# Arabidopsis thaliana PAC (Protein PALE CRESS, chloroplastic)

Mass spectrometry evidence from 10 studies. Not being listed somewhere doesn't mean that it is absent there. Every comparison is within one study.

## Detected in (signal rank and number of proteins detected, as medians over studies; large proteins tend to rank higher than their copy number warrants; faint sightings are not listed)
- whole plant; no. 1900 of 7700 (2 studies, 1400 to 2500)
- leaf; no. 2100 of 3800 (2 studies, 1400 to 2700)
- cultured cells; no. 2100 of 3500 (1 study)
- seedling; no. 3200 of 6000 (4 studies, 900 to 3300)

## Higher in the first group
- seeds of Arabidopsis thaliana accession Col-0; imbibed (48 h) vs after-ripened seeds, monosomal fraction: 6.9x (n=3)

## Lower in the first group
- seeds of Arabidopsis thaliana accession Cvi-0 vs seeds of Arabidopsis thaliana accession Col-0; Cvi-0 vs Col-0, imbibed seeds, polysomal fraction: 2.6x (n=3)
- Arabidopsis thaliana Col-0 plants; carbon starvation vs control with carbon: 2.3x (n=4)
- Arabidopsis thaliana Col-0 plants; nitrogen starvation vs control with nitrogen: 3.7x (n=4)
- Arabidopsis thaliana plants; carbon starvation vs control with carbon, in atg5 knockout: 4.8x (n=4)
- Arabidopsis thaliana plants; nitrogen starvation vs control with nitrogen, in atg5 knockout: 7.3x (n=4); this study has 4 more such comparisons